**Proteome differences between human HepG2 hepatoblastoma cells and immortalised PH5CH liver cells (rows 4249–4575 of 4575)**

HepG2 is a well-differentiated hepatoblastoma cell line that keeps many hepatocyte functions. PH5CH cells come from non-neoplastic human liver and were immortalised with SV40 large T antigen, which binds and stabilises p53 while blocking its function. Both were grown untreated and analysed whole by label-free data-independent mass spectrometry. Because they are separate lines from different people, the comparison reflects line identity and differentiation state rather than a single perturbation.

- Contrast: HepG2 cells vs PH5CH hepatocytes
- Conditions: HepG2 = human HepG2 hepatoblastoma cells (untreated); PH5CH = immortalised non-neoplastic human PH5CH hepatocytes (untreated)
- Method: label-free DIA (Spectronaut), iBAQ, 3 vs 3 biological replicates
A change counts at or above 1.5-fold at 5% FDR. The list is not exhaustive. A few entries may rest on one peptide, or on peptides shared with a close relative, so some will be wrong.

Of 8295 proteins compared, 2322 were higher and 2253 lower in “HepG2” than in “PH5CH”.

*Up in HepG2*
- FAT1 — 1.6×, 3/3 agree
- SUB1 — 1.6×, 3/3 agree
- MRPL48 — 1.6×, 3/3 agree
- HS1BP3 — 1.6×, 3/3 agree
- IDH3G — 1.6×, 3/3 agree
- STK35 — 1.6×, 3/3 agree
- LCMT1 — 1.6×, 3/3 agree
- POLR3A — 1.6×, 3/3 agree
- ERP44 — 1.6×, 3/3 agree
- UBE2O — 1.6×, 3/3 agree
- PRP4K — 1.6×, 3/3 agree
- APIP — 1.6×, 3/3 agree
- KNOP1 — 1.6×, 3/3 agree
- YIPF4 — 1.6×, 3/3 agree
- TPRG1L — 1.6×, 3/3 agree
- TOLLIP — 1.6×, 3/3 agree
- RHOT2 — 1.6×, 3/3 agree
- PTPN6 — 1.6×, 3/3 agree
- TGFBR2 — 1.6×, 3/3 agree
- TOMM70 — 1.6×, 3/3 agree
- NAT10 — 1.6×, 3/3 agree
- SURF6 — 1.6×, 3/3 agree
- PDIA3 — 1.6×, 3/3 agree
- MRPL15 — 1.6×, 3/3 agree
- SRSF10 — 1.6×, 3/3 agree
- LTA4H — 1.6×, 3/3 agree
- FHIP1B — 1.6×, 3/3 agree
- RRS1 — 1.6×, 3/3 agree
- PACSIN3 — 1.6×, 3/3 agree
- GOSR1 — 1.6×, 3/3 agree
- MVK — 1.6×, 3/3 agree
- SDAD1 — 1.6×, 3/3 agree
- RPL32 — 1.6×, 3/3 agree
- CCDC137 — 1.6×, 3/3 agree
- CARNMT1 — 1.6×, 3/3 agree
- GCN1 — 1.6×, 3/3 agree
- CEP131 — 1.6×, 3/3 agree
- PLBD2 — 1.6×, 3/3 agree
- FNTA — 1.6×, 3/3 agree
- DLST — 1.6×, 3/3 agree
- CARHSP1 — 1.6×, 3/3 agree
- VMP1 — 1.6×, 3/3 agree
- DKC1 — 1.6×, 3/3 agree
- XPO7 — 1.6×, 3/3 agree
- NRDE2 — 1.6×, 3/3 agree
- MRPL55 — 1.6×, 3/3 agree
- BTF3L4 — 1.6×, 3/3 agree
- CHCHD1 — 1.6×, 3/3 agree
- PPP1R8 — 1.6×, 3/3 agree
- PHF8 — 1.6×, 3/3 agree
- ARMH3 — 1.6×, 3/3 agree
- NT5C — 1.6×, 3/3 agree
- COX6C — 1.6×, 3/3 agree
- TTC17 — 1.6×, 3/3 agree
- SEMA4C — 1.6×, 3/3 agree
- RBMXL1 — 1.6×, 3/3 agree
- COG6 — 1.6×, 3/3 agree
- NOMO2 — 1.6×, 3/3 agree
- MTA1 — 1.6×, 3/3 agree
- YARS2 — 1.6×, 3/3 agree
- NSMCE4A — 1.6×, 3/3 agree
- PPP2R2A — 1.6×, 3/3 agree
- CFL2 — 1.6×, 3/3 agree
- VAC14 — 1.6×, 3/3 agree
- MTHFS — 1.6×, 3/3 agree
- JAK1 — 1.6×, 3/3 agree
- MGME1 — 1.6×, 3/3 agree
- PHLDA3 — 1.6×, 3/3 agree
- RPP25L — 1.6×, 3/3 agree
- PACSIN2 — 1.6×, 3/3 agree
- METTL14 — 1.6×, 3/3 agree
- BLVRB — 1.6×, 3/3 agree
- SEC63 — 1.6×, 3/3 agree
- ADI1 — 1.6×, 3/3 agree
- ACTN4 — 1.6×, 3/3 agree
- SMPD4 — 1.6×, 3/3 agree
- MTO1 — 1.6×, 3/3 agree
- ARHGEF40 — 1.6×, 3/3 agree
- DDX19A — 1.6×, 3/3 agree
- DNAJA2 — 1.6×, 3/3 agree
- BOLA2 — 1.6×, 3/3 agree
- FOXK2 — 1.6×, 3/3 agree
- RHOT1 — 1.6×, 3/3 agree
- ADK — 1.6×, 3/3 agree
- TIMM50 — 1.6×, 3/3 agree
- GSTM3 — 1.6×, 3/3 agree
- FLVCR1 — 1.6×, 3/3 agree
- BLVRA — 1.6×, 3/3 agree
- RBM45 — 1.6×, 3/3 agree
- TMTC3 — 1.6×, 3/3 agree
- NCL — 1.6×, 3/3 agree
- TMEM38B — 1.6×, 3/3 agree
- EXD2 — 1.6×, 3/3 agree
- SERPINH1 — 1.6×, 3/3 agree
- PSMF1 — 1.6×, 3/3 agree
- EPS8L2 — 1.6×, 3/3 agree
- TMCO1 — 1.6×, 3/3 agree
- PIGO — 1.6×, 3/3 agree
- GATB — 1.6×, 3/3 agree
- BCL7C — 1.6×, 3/3 agree
- LYRM4 — 1.6×, 3/3 agree
- VCAN — 1.6×, 3/3 agree
- CSNK2A2 — 1.6×, 3/3 agree
- MAGT1 — 1.6×, 3/3 agree
- CPD — 1.6×, 3/3 agree
- AASDHPPT — 1.6×, 3/3 agree
- COPB2 — 1.6×, 3/3 agree
- MAP2K4 — 1.5×, 3/3 agree
- TRMT1L — 1.5×, 3/3 agree
- STXBP4 — 1.5×, 3/3 agree
- TRMT61B — 1.5×, 3/3 agree
- CNDP2 — 1.5×, 3/3 agree
- HS6ST2 — 1.5×, 3/3 agree
- GTPBP10 — 1.5×, 3/3 agree
- GZF1 — 1.5×, 3/3 agree
- MTAP — 1.5×, 3/3 agree
- ELOA — 1.5×, 3/3 agree
- CRNKL1 — 1.5×, 3/3 agree
- RIOK1 — 1.5×, 3/3 agree
- PRDX3 — 1.5×, 3/3 agree
- RMI2 — 1.5×, 3/3 agree
- BUD13 — 1.5×, 3/3 agree
- PSMD8 — 1.5×, 3/3 agree
- DDX42 — 1.5×, 3/3 agree
- SMARCA1 — 1.5×, 3/3 agree
- COX7A2L — 1.5×, 3/3 agree
- PGGT1B — 1.5×, 3/3 agree
- PANK4 — 1.5×, 3/3 agree
- FARS2 — 1.5×, 3/3 agree
- HDAC6 — 1.5×, 3/3 agree
- MRPS7 — 1.5×, 3/3 agree
- STBD1 — 1.5×, 3/3 agree
- TAF5 — 1.5×, 3/3 agree
- CIAO2A — 1.5×, 3/3 agree
- GTF3C5 — 1.5×, 3/3 agree
- LNPK — 1.5×, 3/3 agree
- PPTC7 — 1.5×, 3/3 agree
- FDX1 — 1.5×, 3/3 agree
- MAP4K3 — 1.5×, 3/3 agree
- GOLGA4 — 1.5×, 3/3 agree
- RCC1 — 1.5×, 3/3 agree
- ADD3 — 1.5×, 3/3 agree
- KRR1 — 1.5×, 3/3 agree
- PDPR — 1.5×, 3/3 agree
- DIABLO — 1.5×, 3/3 agree
- OSBPL3 — 1.5×, 3/3 agree
- TEX264 — 1.5×, 3/3 agree
- NR2F6 — 1.5×, 3/3 agree
- NIPSNAP3A — 1.5×, 3/3 agree
- GNL3 — 1.5×, 3/3 agree
- CYCS — 1.5×, 3/3 agree
- STOML2 — 1.5×, 3/3 agree
- MED6 — 1.5×, 3/3 agree
- NLRX1 — 1.5×, 3/3 agree
- UBA2 — 1.5×, 3/3 agree
- CLEC3B — 1.5×, 3/3 agree
- NOL4L — 1.5×, 3/3 agree
- ABHD11 — 1.5×, 3/3 agree
- TRMT1 — 1.5×, 3/3 agree
- RABAC1 — 1.5×, 3/3 agree
- AGO3 — 1.5×, 3/3 agree
- EXOC6B — 1.5×, 3/3 agree
- RCL1 — 1.5×, 3/3 agree
- UCKL1 — 1.5×, 3/3 agree
- CBX8 — 1.5×, 3/3 agree
- NT5DC3 — 1.5×, 3/3 agree
- PTK7 — 1.5×, 3/3 agree
- CCDC59 — 1.5×, 3/3 agree
- ATF2 — 1.5×, 3/3 agree
- DLD — 1.5×, 3/3 agree
- TWF2 — 1.5×, 3/3 agree
- PTPMT1 — 1.5×, 3/3 agree
- DHX38 — 1.5×, 3/3 agree
- WDCP — 1.5×, 3/3 agree
- CARD19 — 1.5×, 3/3 agree
- ATPAF1 — 1.5×, 3/3 agree
- DPF2 — 1.5×, 3/3 agree
- MMUT — 1.5×, 3/3 agree
- RRP7A — 1.5×, 3/3 agree
- KIN — 1.5×, 3/3 agree
- RSL24D1 — 1.5×, 3/3 agree
- TAF15 — 1.5×, 3/3 agree
- ARFGAP3 — 1.5×, 3/3 agree

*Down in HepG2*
- ANKRD11 — 1.6×, 3/3 agree
- CSTB — 1.6×, 3/3 agree
- TAOK1 — 1.6×, 3/3 agree
- FAM76B — 1.6×, 3/3 agree
- CRTC1 — 1.6×, 3/3 agree
- CSE1L — 1.6×, 3/3 agree
- MORF4L2 — 1.6×, 3/3 agree
- CORO1B — 1.6×, 3/3 agree
- DNAAF5 — 1.6×, 3/3 agree
- DLG3 — 1.6×, 3/3 agree
- PAPOLG — 1.6×, 3/3 agree
- KBTBD12 — 1.6×, 3/3 agree
- PTEN — 1.6×, 3/3 agree
- ORMDL2 — 1.6×, 3/3 agree
- MAGED2 — 1.6×, 3/3 agree
- PARP14 — 1.6×, 3/3 agree
- ATXN10 — 1.6×, 3/3 agree
- UPF2 — 1.6×, 3/3 agree
- GLE1 — 1.6×, 3/3 agree
- TRMT112 — 1.6×, 3/3 agree
- CAMK1D — 1.6×, 3/3 agree
- RPA3 — 1.6×, 3/3 agree
- ACTR1B — 1.6×, 3/3 agree
- TTC39C — 1.6×, 3/3 agree
- RAB2A — 1.6×, 3/3 agree
- PIP5K1A — 1.6×, 3/3 agree
- TUBGCP3 — 1.6×, 3/3 agree
- PGRMC2 — 1.6×, 3/3 agree
- TGM2 — 1.6×, 3/3 agree
- FUT8 — 1.6×, 3/3 agree
- SEPTIN6 — 1.6×, 3/3 agree
- PMS1 — 1.6×, 3/3 agree
- HARS1 — 1.6×, 3/3 agree
- CBL — 1.6×, 3/3 agree
- GNAS — 1.6×, 3/3 agree
- SMC1A — 1.6×, 3/3 agree
- DNAJB4 — 1.6×, 3/3 agree
- LCAT — 1.6×, 3/3 agree
- PLD3 — 1.6×, 3/3 agree
- IFRD1 — 1.6×, 3/3 agree
- BCL9L — 1.6×, 3/3 agree
- BABAM1 — 1.6×, 3/3 agree
- CNOT3 — 1.6×, 3/3 agree
- ADSS2 — 1.6×, 3/3 agree
- COX15 — 1.6×, 3/3 agree
- MZT2B — 1.6×, 3/3 agree
- TNS2 — 1.6×, 3/3 agree
- CD276 — 1.6×, 3/3 agree
- MED16 — 1.6×, 3/3 agree
- UBE2Z — 1.6×, 3/3 agree
- METTL2A — 1.6×, 3/3 agree
- ILK — 1.6×, 3/3 agree
- STK4 — 1.6×, 3/3 agree
- EPN1 — 1.6×, 3/3 agree
- VMA12 — 1.6×, 3/3 agree
- GMPS — 1.6×, 3/3 agree
- ZNF143 — 1.6×, 3/3 agree
- EFL1 — 1.6×, 3/3 agree
- PRMT3 — 1.6×, 3/3 agree
- ACTBL2 — 1.6×, 3/3 agree
- CCDC186 — 1.6×, 3/3 agree
- RAD21 — 1.5×, 3/3 agree
- CDK5RAP2 — 1.5×, 3/3 agree
- AFG2A — 1.5×, 3/3 agree
- CLPTM1 — 1.5×, 3/3 agree
- SMAD5 — 1.5×, 3/3 agree
- RELA — 1.5×, 3/3 agree
- HMGB3 — 1.5×, 3/3 agree
- MECP2 — 1.5×, 3/3 agree
- NME3 — 1.5×, 3/3 agree
- TBC1D23 — 1.5×, 3/3 agree
- EEF1G — 1.5×, 3/3 agree
- KAT2A — 1.5×, 3/3 agree
- PBLD — 1.5×, 3/3 agree
- PRKAR1A — 1.5×, 3/3 agree
- LRRFIP1 — 1.5×, 3/3 agree
- RAC1 — 1.5×, 3/3 agree
- BACC1 — 1.5×, 3/3 agree
- MRM3 — 1.5×, 3/3 agree
- APOBEC3F — 1.5×, 3/3 agree
- DPY19L1 — 1.5×, 3/3 agree
- MBD2 — 1.5×, 3/3 agree
- PMVK — 1.5×, 3/3 agree
- TSG101 — 1.5×, 3/3 agree
- PDLIM5 — 1.5×, 3/3 agree
- BUB3 — 1.5×, 3/3 agree
- SLX4 — 1.5×, 3/3 agree
- IPO7 — 1.5×, 3/3 agree
- UQCC3 — 1.5×, 3/3 agree
- PARP10 — 1.5×, 3/3 agree
- GPATCH11 — 1.5×, 3/3 agree
- ACTR10 — 1.5×, 3/3 agree
- CPEB4 — 1.5×, 3/3 agree
- RFC5 — 1.5×, 3/3 agree
- PRKAR1B — 1.5×, 3/3 agree
- EPS15L1 — 1.5×, 3/3 agree
- WTAP — 1.5×, 3/3 agree
- SRA1 — 1.5×, 3/3 agree
- KNL1 — 1.5×, 3/3 agree
- PSMG3 — 1.5×, 3/3 agree
- RAD23B — 1.5×, 3/3 agree
- HAUS5 — 1.5×, 3/3 agree
- TAF2 — 1.5×, 3/3 agree
- MYO1E — 1.5×, 3/3 agree
- RP9 — 1.5×, 3/3 agree
- RPS27 — 1.5×, 3/3 agree
- MORC3 — 1.5×, 3/3 agree
- GET4 — 1.5×, 3/3 agree
- ANAPC10 — 1.5×, 3/3 agree
- POLR2H — 1.5×, 3/3 agree
- SLBP — 1.5×, 3/3 agree
- TIAL1 — 1.5×, 3/3 agree
- MMAB — 1.5×, 3/3 agree
- SEZ6L2 — 1.5×, 3/3 agree
- RFC3 — 1.5×, 3/3 agree
- TRAF2 — 1.5×, 3/3 agree
- PDE4DIP — 1.5×, 3/3 agree
- NUDCD2 — 1.5×, 3/3 agree
- TUBGCP4 — 1.5×, 3/3 agree
- SRGAP1 — 1.5×, 3/3 agree
- RBBP6 — 1.5×, 3/3 agree
- WRAP53 — 1.5×, 3/3 agree
- TPRN — 1.5×, 3/3 agree
- APPL2 — 1.5×, 3/3 agree
- SEPTIN2 — 1.5×, 3/3 agree
- PPP3CB — 1.5×, 3/3 agree
- KMT2A — 1.5×, 3/3 agree
- HMOX2 — 1.5×, 3/3 agree
- CTPS1 — 1.5×, 3/3 agree
- KDM1B — 1.5×, 3/3 agree
- GET3 — 1.5×, 3/3 agree
- PAK2 — 1.5×, 3/3 agree
- PPIA — 1.5×, 3/3 agree
- NHLRC2 — 1.5×, 3/3 agree
- LAMTOR4 — 1.5×, 3/3 agree
- AKAP12 — 1.5×, 3/3 agree
- TOX4 — 1.5×, 3/3 agree
- PCNP — 1.5×, 3/3 agree
- DDX21 — 1.5×, 3/3 agree
- TRIP12 — 1.5×, 3/3 agree
- PTPA — 1.5×, 3/3 agree
- PITPNB — 1.5×, 3/3 agree
- RNF34 — 1.5×, 3/3 agree
- PPFIBP1 — 1.5×, 3/3 agree